**EXOC5 – Exocyst complex component 5, Homo sapiens [O00471] (entries 1 to 220 of 660)**

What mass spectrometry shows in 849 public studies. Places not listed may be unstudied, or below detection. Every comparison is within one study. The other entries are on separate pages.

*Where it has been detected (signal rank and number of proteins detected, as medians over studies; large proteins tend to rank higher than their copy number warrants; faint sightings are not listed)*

- lung microvascular endothelial cells — #130 of 4600 (1 study)
- vertebra bone marrow — #500 of 5400 (1 study)
- synovial membrane — #580 of 7000 (1 study)
- iPSC-derived neuronal cells — #630 of 7600 (1 study)
- white matter — #720 of 6900 (1 study)
- HEK293 Flp-In cells — #840 of 8400 (1 study)
- iPSC-derived neural cells — #860 of 8300 (1 study)
- A549-hACE2 cells — #800 of 6700 (1 study)
- pelvis bone marrow — #740 of 5500 (1 study)
- A549-hACE2 cells (Homo sapiens with Severe acute respiratory syndrome coronavirus 2) — #820 of 6700 (1 study)
- mesangial cells — #890 of 6800 (1 study)
- TEX cells — #900 of 6800 (1 study)
- ovarian clear cell carcinoma cells — #870 of 6100 (1 study)
- kidney tubular epithelial cells — #1100 of 9200 (1 study)
- brain organoids (Homo sapiens with Oropouche virus) — #850 of 5200 (1 study)
- anterior lens capsule — #890 of 5500 (1 study)
- osteoblasts — #1000 of 7100 (1 study)
- placenta barrier model — #1000 of 7000 (1 study)
- HFFF2 cells — #1000 of 6700 (1 study)
- valve interstitial cells — #1100 of 7600 (1 study)
- PSN1 cells — #1200 of 8900 (1 study)
- A549 cells (Homo sapiens with Simian adenovirus Y25 with Severe acute respiratory syndrome coronavirus 2) — #1000 of 6400 (1 study)
- SNU-C5 cells (Homo sapiens with Escherichia coli) — #1300 of 9100 (1 study)
- LS1034 cells — #1200 of 7900 (1 study)
- MEL202 R625G-DEG cells — #1300 of 7900 (1 study)
- HaCaT cells (Homo sapiens with Human alphaherpesvirus 1) — #1100 of 5800 (1 study)
- SNU-C5 cells — #1300 of 8000 (1 study)
- UPMM2 cells — #800 of 3000 (1 study)
- LM2 cells — #1300 of 7400 (1 study)
- CA1 region of hippocampus — #1100 of 5300 (1 study)
- HFFF-TERT fibroblasts — #1200 of 6900 (2 studies, 1100 to 1400)
- frontal lobe — #810 of 3000 (1 study)
- iPSC-derived astrocytes (Homo sapiens with JC polyomavirus) — #1300 of 7600 (1 study)
- placental villi (Homo sapiens with Zika virus) — #860 of 3200 (1 study)
- MCF7 and T47D cells — #1300 of 7400 (1 study)
- organotypic epidermis — #1300 of 6700 (1 study)
- urothelial cells (Homo sapiens with BK polyomavirus) — #1300 of 7500 (1 study)
- HFFF-TERT fibroblasts (Homo sapiens with Vaccinia virus) — #1300 of 6900 (2 studies, 1200 to 1400)
- renal proximal tubular epithelial cells (Homo sapiens with BK polyomavirus) — #1400 of 7500 (1 study)
- Panc 10.05 cells — #1200 of 5500 (1 study)
- pancreatic tumor — #1400 of 8200 (2 studies, 1300 to 1600)
- MRC-5 cells (Homo sapiens with Simian adenovirus Y25 with Severe acute respiratory syndrome coronavirus 2) — #1200 of 5900 (1 study)
- renal proximal tubular epithelial cells — #1400 of 7500 (1 study)
- fibroblasts (Homo sapiens with Murine respirovirus) — #1400 of 7300 (1 study)
- urothelial cells — #1400 of 7500 (1 study)
- prefrontal cortex — #1500 of 8500 (1 study)
- iPSC-derived midbrain progenitor cells — #1300 of 6700 (1 study)
- cultured breast cell line — #1400 of 6900 (1 study)
- placental villi — #940 of 3200 (1 study)
- THP-1 macrophages (Homo sapiens with Vaccinia virus) — #1400 of 7200 (1 study)
- iPSC-derived dopaminergic neurons — #1600 of 8800 (1 study)
- blood platelets — #1000 of 3700 (2 studies, 710 to 1400)
- cytotrophoblast progenitor cells — #930 of 2900 (1 study)
- iPSC-derived microglia — #1400 of 6500 (3 studies, 1100 to 2200)
- cervical squamous cell carcinoma cells — #1400 of 6300 (1 study)
- HFFF2 cells (Homo sapiens with Human betaherpesvirus 5) — #1400 of 6800 (1 study)
- HLE-B3 cells — #1200 of 4600 (1 study)
- LS180 cells — #1900 of 11000 (1 study)
- endothelial cells — #1200 of 4300 (1 study)
- pleura — #1400 of 5500 (1 study)
- HPAC cells — #1400 of 6100 (1 study)
- cortical organoids — #1300 of 4900 (4 studies, 1200 to 1600)
- giant cell tumor of bone cells — #1600 of 7000 (1 study)
- skull bone marrow — #1200 of 4300 (1 study)
- pancreatic neuroendocrine neoplasm — #1600 of 7000 (1 study)
- NCI-H1568 cells — #1600 of 7200 (1 study)
- TT cells — #1700 of 8100 (1 study)
- osteosarcoma cells — #1600 of 7100 (1 study)
- bone marrow mesenchymal stem cells — #1600 of 7100 (1 study)
- HCCLM3 cells — #1500 of 5800 (1 study)
- liver sinusoidal endothelial cells — #1600 of 6800 (1 study)
- Flp-In 293 cells — #1700 of 7700 (1 study)
- SW1990 cells — #1600 of 7000 (1 study)
- ABC-1 cells — #1100 of 3300 (1 study)
- Purkinje cells — #1100 of 3400 (1 study)
- SK-MEL-28 cells — #2100 of 11000 (1 study)
- dermal microvascular endothelial cells — #1600 of 6700 (2 studies, 920 to 2300)
- HFFF-TERT fibroblasts (Homo sapiens with Human betaherpesvirus 5) — #1700 of 7000 (2 studies, 1200 to 2100)
- 1BR3-hTERT cells — #1700 of 7400 (1 study)
- pancreatic stroma — #1500 of 5300 (1 study)
- NALM-6 cells — #1800 of 8100 (1 study)
- induced neurons — #1700 of 6700 (4 studies, 1500 to 1800)
- blood — #1200 of 3400 (1 study)
- adipose tissue mast cells — #1100 of 3000 (1 study)
- skin-derived mast cells — #1300 of 4100 (1 study)
- hippocampus — #1300 of 4200 (3 studies, 1100 to 2500)
- iPSC-derived retinal pigment epithelium — #1800 of 7600 (1 study)
- UPMM3 cells — #1200 of 3200 (1 study)
- skin mast cells — #1100 of 2900 (1 study)
- GSC456 glioblastoma stem cells — #1700 of 7000 (1 study)
- cancer-associated fibroblasts — #1700 of 6700 (2 studies, 1400 to 2100)
- colorectal tumor — #1900 of 8000 (2 studies, 1100 to 2700)
- MRC-5 cells — #1500 of 4700 (2 studies, 1100 to 1800)
- transplanted colon organoids — #1500 of 4700 (1 study)
- LNCaP AI cells — #1800 of 6700 (1 study)
- SNU-423 cells — #1800 of 6600 (1 study)
- iPSC-derived cardioids — #1500 of 4600 (1 study)
- 1321N1 cells — #2300 of 11000 (1 study)
- midbrain organoids — #1700 of 6300 (1 study)
- TIG-3 cells — #1800 of 6700 (1 study)
- KG-1 cells — #1700 of 6000 (1 study)
- ARPE-19 cells — #1800 of 6600 (2 studies, 1600 to 2000)
- prostate cancer organoids — #1900 of 7100 (1 study)
- iPSC-derived neurons — #1900 of 6900 (5 studies, 1100 to 2400)
- stem cell-derived cerebral organoids — #1700 of 5600 (1 study)
- EA.hy926 cells — #2000 of 7900 (2 studies, 1400 to 2600)
- THP-1 macrophages — #1700 of 5500 (3 studies, 1500 to 3600)
- cancer cell lines — #1900 of 6900 (2 studies, 1500 to 2300)
- pericytes — #1800 of 6500 (1 study)
- iPSC-derived cortical neurons — #1700 of 5500 (2 studies, 1600 to 1700)
- A549 cells (Homo sapiens with Influenza A virus) — #2100 of 8600 (3 studies, 1900 to 2500)
- fibroblasts (Homo sapiens with Human betaherpesvirus 5) — #1900 of 6900 (1 study)
- MDA-MB-468 cells — #1800 of 6200 (4 studies, 1700 to 3000)
- COR-L24 cells — #2100 of 8500 (1 study)
- neural progenitor cells — #1900 of 6500 (4 studies, 880 to 2800)
- Mono-Mac-6 cells — #1800 of 6000 (1 study)
- neural stem cells — #2100 of 8400 (2 studies, 1400 to 2800)
- SCaBER cells — #1700 of 5400 (1 study)
- UPMD2 cells — #1300 of 3200 (1 study)
- CD34+ hematopoietic stem/progenitor cells — #2000 of 7000 (1 study)
- VL-17A cells — #1800 of 6100 (1 study)
- UT-7 cells — #1800 of 5900 (1 study)
- medulloblastoma tumor — #2100 of 8300 (1 study)
- endothelial colony forming cells — #2100 of 8300 (1 study)
- peripheral blood mononuclear cells — #1900 of 6300 (3 studies, 1800 to 2600)
- bronchial epithelial cells (Homo sapiens with Severe acute respiratory syndrome coronavirus 2) — #1700 of 5400 (1 study)
- thoracic aorta — #2000 of 6800 (1 study)
- melanoma — #2000 of 7400 (2 studies, 1800 to 2200)
- induced hepatocytes — #1800 of 5900 (1 study)
- glioblastoma cells — #2000 of 7200 (3 studies, 1900 to 2800)
- Ewing sarcoma xenograft tumors (Homo sapiens with Mus musculus) — #1800 of 5600 (1 study)
- cerebral cortex — #1800 of 5500 (4 studies, 1200 to 2200)
- hepatic stellate cells — #1900 of 6400 (1 study)
- patient-derived tumoroids — #2000 of 6600 (1 study)
- colorectal cancer organoids — #1900 of 6300 (2 studies, 1700 to 2100)
- bronchial epithelial cells (Homo sapiens with Severe acute respiratory syndrome-related coronavirus) — #1800 of 5400 (1 study)
- dermal lymphatic endothelial cells — #1700 of 4600 (1 study)
- differentiated neural progenitor cells — #1900 of 5900 (1 study)
- SaOS-2 cells — #2000 of 7000 (1 study)
- Kasumi-1 cells — #1600 of 4500 (3 studies, 1200 to 2100)
- craniopharyngioma — #1800 of 5300 (1 study)
- RKO cells — #2000 of 6500 (6 studies, 1400 to 2900)
- Tig120 fibroblasts — #1400 of 3500 (1 study)
- epidermis of skin equivalent — #1500 of 3700 (1 study)
- MM6 cells — #1900 of 5900 (1 study)
- KG-1a cells — #1900 of 6000 (1 study)
- ME-1 cells — #1900 of 5800 (1 study)
- HAP1 cells — #2100 of 7100 (11 studies, middle half 1800 to 3500)
- iPSC-derived macrophages — #1800 of 5300 (3 studies, 960 to 3100)
- mammary epithelial and breast cancer cell lines — #1600 of 4300 (1 study)
- SET-2 cells — #1900 of 5900 (1 study)
- pancreatic islets — #1900 of 5800 (2 studies, 1700 to 2100)
- interventricular septum — #1900 of 5400 (1 study)
- SW1710 cells — #1300 of 2500 (1 study)
- pericytes (Homo sapiens with Human immunodeficiency virus 1 with Severe acute respiratory syndrome coronavirus 2) — #2100 of 6500 (1 study)
- fibroblasts (Homo sapiens with human cytomegalovirus) — #2100 of 6600 (1 study)
- limbal epithelial stem cells — #1600 of 4100 (1 study)
- mesenchymal stem cells — #1800 of 4800 (4 studies, 1300 to 2000)
- BT-20 cells — #2000 of 6000 (2 studies, 1300 to 2700)
- dermal fibroblasts — #2000 of 5700 (8 studies, middle half 1800 to 2300)
- exocrine pancreas parenchyma — #2000 of 5900 (1 study)
- cerebral organoids — #2000 of 6100 (6 studies, 1400 to 2800)
- RS4;11 cells — #2000 of 5800 (1 study)
- OCI-Ly1 cells — #2300 of 7900 (1 study)
- coronary artery smooth muscle cells — #1600 of 3600 (2 studies, 1400 to 1800)
- A-498 cells — #2200 of 7400 (1 study)
- pelvis — #1900 of 5400 (1 study)
- telencephalic organoids — #2000 of 5900 (1 study)
- platelets — #1500 of 3500 (4 studies, 1200 to 2000)
- EOL-1 cells — #2000 of 5900 (1 study)
- T24 cells — #2300 of 7700 (2 studies, 1500 to 3100)
- pericytes (Homo sapiens with Severe acute respiratory syndrome coronavirus 2) — #2100 of 6500 (1 study)
- A549 cells (Homo sapiens with Severe acute respiratory syndrome coronavirus 2) — #2000 of 6000 (2 studies, 1300 to 2800)
- GP2d cells — #2100 of 6200 (1 study)
- brain microvascular endothelial cells — #1800 of 4900 (5 studies, 1600 to 3100)
- synovial fibroblasts — #2000 of 6000 (1 study)
- cardiac organoids — #1900 of 5200 (2 studies, 1600 to 2300)
- OCI-AML2 cells — #1800 of 4400 (2 studies, 1200 to 2300)
- hippocampal graft (Homo sapiens with Mus musculus) — #2300 of 7600 (1 study)
- HEL92.1.7 cells — #2000 of 5800 (1 study)
- cardiac endothelial cells — #2400 of 8400 (1 study)
- PLB-985 cells — #2000 of 5900 (1 study)
- KBM-7 cells — #2300 of 7500 (1 study)
- Caco-2 cells (Homo sapiens with Severe acute respiratory syndrome coronavirus 2) — #2100 of 6300 (2 studies, 1700 to 2500)
- fibroblasts — #2200 of 6800 (5 studies, 860 to 3200)
- lentoid bodies — #2500 of 8700 (1 study)
- heart left ventricle — #2200 of 6800 (2 studies, 2000 to 2400)
- NCI-H929 cells — #2500 of 8500 (1 study)
- testis — #2000 of 5700 (1 study)
- proximal tubular epithelial cells — #2100 of 6400 (1 study)
- lung tumor — #2200 of 6600 (3 studies, 2000 to 2700)
- soleus muscle — #2000 of 5800 (1 study)
- iPSC-derived cardiac cells — #2200 of 6800 (1 study)
- iPSC-derived astrocytes — #2200 of 6800 (4 studies, 1700 to 2900)
- temporal cortex — #1900 of 4800 (2 studies, 1700 to 2100)
- cardiac fibroblasts — #1700 of 3900 (1 study)
- Ishikawa cells — #2000 of 5400 (2 studies, 1400 to 2600)
- PL-21 cells — #2100 of 5700 (1 study)
- sperm — #2000 of 5000 (5 studies, 800 to 3100)
- A673 cells — #2200 of 5900 (2 studies, 1400 to 2900)
- pancreatic duct-like organoids — #2000 of 5200 (2 studies)
- HT-1080 cells — #2500 of 8200 (3 studies, 2200 to 2900)
- KYSE-270 cells — #2600 of 8300 (1 study)
- OCI-AML5 cells — #2200 of 5900 (1 study)
- medulloblastoma — #2500 of 7700 (2 studies, 2100 to 2800)
- perirhinal cortex — #2000 of 4900 (1 study)
- skin organoid epidermis — #2400 of 7100 (1 study)
- Hep3B2.1-7 cells — #2300 of 6600 (1 study)
- NB1 cells — #2600 of 8300 (2 studies, 1700 to 3500)
- K029A cells — #2300 of 6600 (1 study)
- 92-1 cells — #1500 of 2900 (1 study)
- vertebra — #2200 of 5700 (1 study)
- iPSC-derived myoblasts — #2200 of 5700 (1 study)
- retinal pigment epithelium — #2400 of 7100 (1 study)
- Calu-3 cells (Homo sapiens with Severe acute respiratory syndrome coronavirus 2) — #2500 of 7400 (4 studies, 1100 to 3300)
- HFE145 cells — #1400 of 2400 (1 study)
- hTERT RPE-1 cells — #2400 of 7100 (3 studies, 1300 to 2400)
- A549 cells — #2400 of 6700 (22 studies, middle half 1900 to 2600)
- ML-2 cells — #2200 of 5800 (1 study)
- liver spheroids — #2200 of 5900 (1 study)